**Tmem179b, Transmembrane protein 179B, Mus musculus**

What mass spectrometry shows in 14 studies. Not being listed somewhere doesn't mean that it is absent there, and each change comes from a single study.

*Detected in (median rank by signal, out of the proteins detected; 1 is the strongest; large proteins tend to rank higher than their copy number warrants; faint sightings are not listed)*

mast cells; rank 1900 of 6600 (1 study)
spinal cord macrophages; rank 2700 of 8400 (1 study)
nucleus pulposus; rank 2000 of 4300 (1 study)
cultured microglia; rank 3200 of 7000 (1 study)
spleen; rank 4800 of 8400 (2 studies, 4500 to 5000)
microglia; rank 5100 of 8500 (2 studies, 4000 to 6200)
pancreatic cancer cells; rank 4700 of 7100 (1 study)
BV-2 cells; rank 5400 of 8100 (1 study)

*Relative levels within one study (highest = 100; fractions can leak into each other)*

cultured microglia 100, BV-2 cells 11, microglia 7
fractions of 4T1 cells: small extracellular vesicles 100, motile vesicles 76, 2800 g pellet 43, blebbisomes 40, down to large extracellular vesicles 15

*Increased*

splenic follicular B cells from mice, sorted and activated in culture with anti-IgM and IL-4 for 24 h; Myc knockout vs control: 4x (n=3)
primary B cells from mouse lymph nodes; activated vs naive: 1.6x (n=3)
B cells purified from lymph nodes of adult C57BL/6 mice; anti-CD40 (40 h) vs naive: 1.9x (n=3)
B cells purified from lymph nodes of adult C57BL/6 mice; anti-CD40 + IL-4 (40 h) vs naive: 2.1x (n=3)
primary CD4+ T cells from mice transduced with a Foxk1 vector vs primary CD4+ T cells from mice transduced with an empty vector; FOXK1 overexpression vs empty vector, both activated with CD3/CD28 for 48 h: 1.6x (n=4)
cultured primary mouse mast cells; IgE and IL-4 vs untreated: 1.7x (n=4)

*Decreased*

membrane fraction of bone marrow cells from INR leukemic mice cultured ex vivo; methyl beta-cyclodextrin (24 h) vs vehicle: 1.5x (n=3)
primary hepatocytes isolated from liver of adult male C57BL/6NTac mice and 2D-cultured vs liver of adult male C57BL/6NTac mice; 24 h 2D culture of primary hepatocytes vs whole liver: quantified only in Liver (n=8)

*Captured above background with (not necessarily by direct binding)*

anti-HA pull-downs from immortalized mouse embryonic fibroblasts; LysoTag lysosome IP vs mock IP, wild-type VPS35: 17x (n=6)
anti-HA pull-downs from immortalized mouse embryonic fibroblasts; LysoTag lysosome IP vs mock IP, VPS35 D620N: 19x (n=6)

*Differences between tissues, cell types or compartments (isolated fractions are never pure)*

extracellular vesicles from mouse 4T1 breast cancer cells; MoVes vs large EVs: 4.2x higher (n=3)